## BT_0180, Methionine synthase, Bacteroides thetaiotaomicron [Q8ABD0]

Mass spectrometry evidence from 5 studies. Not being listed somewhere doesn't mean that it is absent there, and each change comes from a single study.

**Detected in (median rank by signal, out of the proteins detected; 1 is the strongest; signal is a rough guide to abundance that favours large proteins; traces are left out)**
- cultured cells; rank 910 of 2000 (3 studies, 400 to 1100)
- cultured cells (Bacteroides thetaiotaomicron with Agathobacter rectalis); rank 1300 of 2000 (1 study)

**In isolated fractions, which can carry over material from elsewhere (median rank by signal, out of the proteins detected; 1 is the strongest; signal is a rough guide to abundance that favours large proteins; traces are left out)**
- cultured cells, membranes; rank 760 of 3200 (1 study)

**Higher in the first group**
- rokA (glucokinase) deletion vs wild type [whole cells of Bacteroides thetaiotaomicron VPI-5482]: 1.6× (n=5)

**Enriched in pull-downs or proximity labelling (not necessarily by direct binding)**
- B12-ABP probe vs unlabeled vitamin B12, both clicked with biotin-azide [streptavidin enrichment from Bacteroides thetaiotaomicron cells grown in minimal medium]: 5× (n=4)